Saccharomyces cerevisiae RPB11 – DNA-directed RNA polymerase II subunit RPB11

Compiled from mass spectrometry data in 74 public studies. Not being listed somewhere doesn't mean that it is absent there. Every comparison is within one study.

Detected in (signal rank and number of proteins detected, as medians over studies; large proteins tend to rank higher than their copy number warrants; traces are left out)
* cultured cells — #1200 of 3300 (66 studies, middle half 910 to 1600)
* meiotic cells — #1600 of 2600 (1 study)

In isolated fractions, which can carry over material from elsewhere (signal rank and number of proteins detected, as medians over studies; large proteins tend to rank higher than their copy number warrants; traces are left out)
* cultured cells, nucleus — #400 of 3300 (1 study)
* cultured cells, chromatin — #980 of 4300 (2 studies)

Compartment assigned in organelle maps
* nucleus — yeast cells

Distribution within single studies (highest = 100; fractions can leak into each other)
* fractions of cultured cells: cytosol 100, 1,000 g pellet 97, 3,000 g pellet 84, 78,000 g pellet 61, down to 12,000 g pellet 44

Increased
* Saccharomyces cerevisiae anchor-away strain cells | 42 °C for 30 min vs 25 °C, Hsf1-depleted Msn2/4-deleted cells | 1.6-fold (n=3)
* Saccharomyces cerevisiae cells | 2 h recovery vs YPE growth, wild type | 1.6-fold (n=3)

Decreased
* chromatin fraction of alpha-factor G1-arrested Saccharomyces cerevisiae cells | Zeocin vs untreated, in wild-type cells | 1.5-fold (n=3)

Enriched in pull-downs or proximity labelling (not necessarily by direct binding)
* TAP-tag purifications from Saccharomyces cerevisiae cells vs total protein extract of Saccharomyces cerevisiae cells | Lsm7-TAP pull-down vs total extract | quantified only in Lsm7 pull-down (n=3)
* anti-GFP pull-downs from Saccharomyces cerevisiae cells | GFP-Psf2 pull-down vs untagged control, S phase | 4.7-fold (n=3)
* anti-GFP pull-downs from Saccharomyces cerevisiae cells | GFP-Psf2 pull-down vs untagged control, hydroxyurea-arrested S phase | 2.3-fold (n=3)
* GFP-trap pull-downs from Saccharomyces cerevisiae W303 cells | Mcm4-GFP pull-down vs untagged control, both with MMS | 5.5-fold (n=3)
* anti-EWSR1 immunoprecipitates from Saccharomyces cerevisiae cells | EWS::FLI1-expressing cells vs empty plasmid cells, anti-EWSR1 pull-down | 2-fold (n=3)